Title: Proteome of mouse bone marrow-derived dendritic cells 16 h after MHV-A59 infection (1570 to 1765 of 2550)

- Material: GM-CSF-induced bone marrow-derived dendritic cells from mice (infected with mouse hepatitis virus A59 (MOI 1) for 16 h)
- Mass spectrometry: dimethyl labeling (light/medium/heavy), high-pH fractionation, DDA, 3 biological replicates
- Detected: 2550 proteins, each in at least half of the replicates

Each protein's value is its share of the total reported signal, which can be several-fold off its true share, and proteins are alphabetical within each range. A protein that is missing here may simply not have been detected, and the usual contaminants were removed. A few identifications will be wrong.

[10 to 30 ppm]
Gene	Accession	Name
Abhd14b	Q8VCR7	Putative protein-lysine deacylase ABHD14B
Abi1	Q8CBW3	Abl interactor 1
Abracl	Q4KML4	Costars family protein ABRACL
Acbd3	Q8BMP6	Golgi resident protein GCP60
Acin1	Q9JIX8	Apoptotic chromatin condensation inducer in the nucleus
Acot8	P58137	Acyl-coenzyme A thioesterase 8
Acp6	Q8BP40	Lysophosphatidic acid phosphatase type 6
Adk	P55264	Adenosine kinase
Adprh	P54923	ADP-ribosylhydrolase ARH1
Aga	Q64191	N(4)-(beta-N-acetylglucosaminyl)-L-asparaginase
Akt1	P31750	RAC-alpha serine/threonine-protein kinase
Aldh6a1	Q9EQ20	Methylmalonate-semialdehyde/malonate-semialdehyde dehydrogenase [acylating], mitochondrial
Alox5	P48999	Polyunsaturated fatty acid 5-lipoxygenase
Ampd2	Q9DBT5	AMP deaminase 2
Ano6	Q6P9J9	Anoctamin-6
Arap1	Q4LDD4	Arf-GAP with Rho-GAP domain, ANK repeat and PH domain-containing protein 1
Arg2	O08691	Arginase-2, mitochondrial
Arih1	Q9Z1K5	E3 ubiquitin-protein ligase ARIH1
Atad3a	Q925I1	ATPase family AAA domain-containing protein 3A
Brk1	Q91VR8	Protein BRICK1
Bst1	Q64277	ADP-ribosyl cyclase/cyclic ADP-ribose hydrolase 2
Cast	P51125	Calpastatin
Cbfb	Q08024	Core-binding factor subunit beta
Cbr4	Q91VT4	3-oxoacyl-[acyl-carrier-protein] reductase
Ccdc127	Q3TC33	Coiled-coil domain-containing protein 127
Ccdc88b	Q4QRL3	Coiled-coil domain-containing protein 88B
Ccdc93	Q7TQK5	Coiled-coil domain-containing protein 93
Cd48	P18181	CD48 antigen
Cdk5rap3	Q99LM2	CDK5 regulatory subunit-associated protein 3
Cds2	Q99L43	Phosphatidate cytidylyltransferase 2
Cept1	Q8BGS7	Choline/ethanolaminephosphotransferase 1
Chd4	Q6PDQ2	Chromodomain-helicase-DNA-binding protein 4
Clint1	Q99KN9	Clathrin interactor 1
Cln5	Q3UMW8	Bis(monoacylglycero)phosphate synthase CLN5
Clpx	Q9JHS4	ATP-dependent clpX-like chaperone, mitochondrial
Cmc1	Q9CPZ8	COX assembly mitochondrial protein homolog
Cnp	P16330	2',3'-cyclic-nucleotide 3'-phosphodiesterase
Commd3	Q63829	COMM domain-containing protein 3
Cops8	Q8VBV7	COP9 signalosome complex subunit 8
Cpsf6	Q6NVF9	Cleavage and polyadenylation specificity factor subunit 6
Csf1r	P09581	Macrophage colony-stimulating factor 1 receptor
Csnk2a1	Q60737	Casein kinase II subunit alpha
Csrp1	P97315	Cysteine and glycine-rich protein 1
Cul2	Q9D4H8	Cullin-2
Dcps	Q9DAR7	m7GpppX diphosphatase
Ddx46	Q569Z5	Probable ATP-dependent RNA helicase DDX46
Dglucy	Q8BH86	D-glutamate cyclase, mitochondrial
Dnaja3	Q99M87	DnaJ homolog subfamily A member 3, mitochondrial
Dnajc11	Q5U458	DnaJ homolog subfamily C member 11
Dnase2	P56542	Deoxyribonuclease-2-alpha
Dnm3	Q8BZ98	Dynamin-3
Dtd2	Q8BHA3	D-aminoacyl-tRNA deacylase 2
Dtx3l	Q3UIR3	E3 ubiquitin-protein ligase DTX3L
Dync1li2	Q6PDL0	Cytoplasmic dynein 1 light intermediate chain 2
Dynll1	P63168	Dynein light chain 1, cytoplasmic
Edf1	Q9JMG1	Endothelial differentiation-related factor 1
Eif3m	Q99JX4	Eukaryotic translation initiation factor 3 subunit M
Eps8	Q08509	Epidermal growth factor receptor kinase substrate 8
Etf1	Q8BWY3	Eukaryotic peptide chain release factor subunit 1
Fkbp11	Q9D1M7	Peptidyl-prolyl cis-trans isomerase FKBP11
Fkbp15	Q6P9Q6	FK506-binding protein 15
Fkbp4	P30416	Peptidyl-prolyl cis-trans isomerase FKBP4
Flot1	O08917	Flotillin-1
Galk2	Q68FH4	N-acetylgalactosamine kinase
Gbp5	Q8CFB4	Guanylate-binding protein 5
Gch1	Q05915	GTP cyclohydrolase 1
Gclm	O09172	Glutamate--cysteine ligase regulatory subunit
Gfus	P23591	GDP-L-fucose synthase
Glo1	Q9CPU0	Lactoylglutathione lyase
Glrx3	Q9CQM9	Glutaredoxin-3
Gmds	Q8K0C9	GDP-mannose 4,6 dehydratase
Gmppa	Q922H4	Mannose-1-phosphate guanylyltransferase regulatory subunit alpha
Gmpr2	Q99L27	GMP reductase 2
Gng2	P63213	Guanine nucleotide-binding protein G(I)/G(S)/G(O) subunit gamma-2
Golm1	Q91XA2	Golgi membrane protein 1
Hars2	Q99KK9	Histidine--tRNA ligase, mitochondrial
Hcfc1	Q61191	Host cell factor 1
Hip1	Q8VD75	Huntingtin-interacting protein 1
Hmgcs1	Q8JZK9	Hydroxymethylglutaryl-CoA synthase, cytoplasmic
Hnrnpdl	Q9Z130	Heterogeneous nuclear ribonucleoprotein D-like
Hras	Q61411	GTPase HRas
Hsd17b7	O88736	3-keto-steroid reductase/17-beta-hydroxysteroid dehydrogenase 7
Ide	Q9JHR7	Insulin-degrading enzyme
Ifit2	Q64112	Interferon-induced protein with tetratricopeptide repeats 2
Ilf3	Q9Z1X4	Interleukin enhancer-binding factor 3
Impa2	Q91UZ5	Inositol monophosphatase 2
Impdh2	P24547	Inosine-5'-monophosphate dehydrogenase 2
Isg15	Q64339	Ubiquitin-like protein ISG15
Kcnab2	P62482	Voltage-gated potassium channel subunit beta-2
Lbr	Q3U9G9	Delta(14)-sterol reductase LBR
Lpcat3	Q91V01	Lysophospholipid acyltransferase 5
Lpl	P11152	Lipoprotein lipase
Lsm4	Q9QXA5	U6 snRNA-associated Sm-like protein LSm4
Lsm6	P62313	U6 snRNA-associated Sm-like protein LSm6
Lypla2	Q9WTL7	Acyl-protein thioesterase 2
Lyrm4	Q8K215	LYR motif-containing protein 4
Magoh/Magohb	P61327	Protein mago nashi homolog
Magt1	Q9CQY5	Dolichyl-diphosphooligosaccharide--protein glycosyltransferase subunit MAGT1
Map2k1	P31938	Dual specificity mitogen-activated protein kinase kinase 1
Map2k2	Q63932	Dual specificity mitogen-activated protein kinase kinase 2
Mcm3	P25206	DNA replication licensing factor MCM3
Mecr	Q9DCS3	Enoyl-[acyl-carrier-protein] reductase, mitochondrial
Mrpl15	Q9CPR5	Large ribosomal subunit protein uL15m
Mrps21	P58059	Small ribosomal subunit protein bS21m
Mrps23	Q8VE22	Small ribosomal subunit protein mS23
Msra	Q9D6Y7	Mitochondrial peptide methionine sulfoxide reductase
Mtap	Q9CQ65	S-methyl-5'-thioadenosine phosphorylase
Mtrex	Q9CZU3	Exosome RNA helicase MTR4
Mtx1	P47802	Metaxin-1
Naa50	Q6PGB6	N-alpha-acetyltransferase 50
Nagpa	Q8BJ48	N-acetylglucosamine-1-phosphodiester alpha-N-acetylglucosaminidase
Ncstn	P57716	Nicastrin
Ndufa5	Q9CPP6	NADH dehydrogenase [ubiquinone] 1 alpha subcomplex subunit 5
Ndufs4	Q9CXZ1	NADH dehydrogenase [ubiquinone] iron-sulfur protein 4, mitochondrial
Necap2	Q9D1J1	Adaptin ear-binding coat-associated protein 2
Nedd8	P29595	Ubiquitin-like protein NEDD8
Nipsnap2	O55126	Protein NipSnap homolog 2
Npl	Q9DCJ9	N-acetylneuraminate lyase
Oga	Q9EQQ9	Protein O-GlcNAcase
Osbpl11	Q8CI95	Oxysterol-binding protein-related protein 11
Parp14	Q2EMV9	Protein mono-ADP-ribosyltransferase PARP14
Pbdc1	Q9D0B6	Protein PBDC1
Pdlim5	Q8CI51	PDZ and LIM domain protein 5
Pfdn1	Q9CWM4	Prefoldin subunit 1
Pigk	Q9CXY9	GPI-anchor transamidase
Pip4k2c	Q91XU3	Phosphatidylinositol 5-phosphate 4-kinase type-2 gamma
Pla2g4a	P47713	Cytosolic phospholipase A2
Ppa1	Q9D819	Inorganic pyrophosphatase
Ppa2	Q91VM9	Inorganic pyrophosphatase 2, mitochondrial
Ppm1g	Q61074	Protein phosphatase 1G
Ppp3ca	P63328	Protein phosphatase 3 catalytic subunit alpha
Ppp5c	Q60676	Serine/threonine-protein phosphatase 5
Prkx	Q922R0	cAMP-dependent protein kinase catalytic subunit PRKX
Psat1	Q99K85	Phosphoserine aminotransferase
Pspc1	Q8R326	Paraspeckle component 1
Ptk2b	Q9QVP9	Protein-tyrosine kinase 2-beta
Ptma	P26350	Prothymosin alpha
Qki	Q9QYS9	KH domain-containing RNA-binding protein QKI
Rab4b	Q91ZR1	Ras-related protein Rab-4B
Rad23b	P54728	UV excision repair protein RAD23 homolog B
Rala	P63321	Ras-related protein Ral-A
Rasa3	Q60790	Ras GTPase-activating protein 3
Rbbp4	Q60972	Histone-binding protein RBBP4
Rbm8a	Q9CWZ3	RNA-binding protein 8A
Rbms1	Q91W59	RNA-binding motif, single-stranded-interacting protein 1
Ripk1	Q60855	Receptor-interacting serine/threonine-protein kinase 1
Rps27	Q6ZWU9	Small ribosomal subunit protein eS27
Rraga/Rragb	Q80X95	Ras-related GTP-binding protein A
Sec23a	Q01405	Protein transport protein Sec23A
Sh3kbp1	Q8R550	SH3 domain-containing kinase-binding protein 1
Sirt2	Q8VDQ8	NAD-dependent protein deacetylase sirtuin-2
Skic8	Q9ERF3	Superkiller complex protein 8
Slc15a3	Q8BPX9	Solute carrier family 15 member 3
Slc25a10	Q9QZD8	Mitochondrial dicarboxylate carrier
Slc2a1	P17809	Solute carrier family 2, facilitated glucose transporter member 1
Slc30a7	Q9JKN1	Zinc transporter 7
Slc7a2	P18581	Cationic amino acid transporter 2
Slk	O54988	STE20-like serine/threonine-protein kinase
Smap2	Q7TN29	Stromal membrane-associated protein 2
Smarca4	Q3TKT4	SWI/SNF-related matrix-associated actin-dependent regulator of chromatin subfamily A member 4
Snrpa1	P57784	U2 small nuclear ribonucleoprotein A'
Snx9	Q91VH2	Sorting nexin-9
Sptlc1	O35704	Serine palmitoyltransferase 1
Srm	Q64674	Spermidine synthase
Srsf2	Q62093	Serine/arginine-rich splicing factor 2
Ssbp1	Q9CYR0	Single-stranded DNA-binding protein, mitochondrial
Stat5a/Stat5b	P42230	Signal transducer and activator of transcription 5A
Stx4	P70452	Syntaxin-4
Stxbp3	Q60770	Syntaxin-binding protein 3
Sumo1	P63166	Small ubiquitin-related modifier 1
Synj1	Q8CHC4	Synaptojanin-1
Tbc1d13	Q8R3D1	TBC1 domain family member 13
Tbc1d15	Q9CXF4	TBC1 domain family member 15
Tcerg1	Q8CGF7	Transcription elongation regulator 1
Tgfb1	P04202	Transforming growth factor beta-1 proprotein
Tial1/Tia1	P70318	Nucleolysin TIAR
Timm8a1	Q9WVA2	Mitochondrial import inner membrane translocase subunit Tim8 A
Tmtc3	Q8BRH0	Protein O-mannosyl-transferase TMTC3
Tomm5	B1AXP6	Mitochondrial import receptor subunit TOM5 homolog
Tor1aip2	Q8BYU6	Torsin-1A-interacting protein 2
Tpd52	Q62393	Tumor protein D52
Tpm1	P58771	Tropomyosin alpha-1 chain
Trappc11	B2RXC1	Trafficking protein particle complex subunit 11
Trex1	Q91XB0	Three-prime repair exonuclease 1
U2af2	P26369	Splicing factor U2AF 65 kDa subunit
Uchl3/Uchl4	Q9JKB1	Ubiquitin carboxyl-terminal hydrolase isozyme L3
Usp4	P35123	Ubiquitin carboxyl-terminal hydrolase 4
Vamp3/Vamp2	P63024	Vesicle-associated membrane protein 3
Vps35l	Q8BWQ6	VPS35 endosomal protein-sorting factor-like
Vps41	Q5KU39	Vacuolar protein sorting-associated protein 41 homolog
Vps4b	P46467	Vacuolar protein sorting-associated protein 4B
Vwa8	Q8CC88	von Willebrand factor A domain-containing protein 8
Washc4	Q3UMB9	WASH complex subunit 4
Washc5	Q8C2E7	WASH complex subunit 5
Wdr91	Q7TMQ7	WD repeat-containing protein 91
Xrn2	Q9DBR1	5'-3' exoribonuclease 2